**Drosophila melanogaster Dmel\CG11951 (Aminopeptidase)**

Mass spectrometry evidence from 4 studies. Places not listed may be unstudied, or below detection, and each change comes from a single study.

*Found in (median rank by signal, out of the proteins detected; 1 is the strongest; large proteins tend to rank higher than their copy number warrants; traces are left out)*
  head: #3000 of 5800 (2 studies, 2700 to 3300)

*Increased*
  indirect flight muscles of adult Drosophila melanogaster | salm knockdown vs wild type | 1.9x (n=2)
  whole third instar Drosophila melanogaster larvae | POLγ exonuclease-deficient mtDNA mutator vs tamas wild-type control | 4.3x (n=4)

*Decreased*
  whole third instar Drosophila melanogaster larvae | heterozygous atg2 mutation vs mtDNA mutator alone | 1.6x (n=4)
  whole third instar Drosophila melanogaster larvae | heterozygous dilp1 mutation vs mtDNA mutator alone | 2.3x (n=4)
  whole third instar Drosophila melanogaster larvae | heterozygous tim14 mutation vs mtDNA mutator alone | 2x (n=4)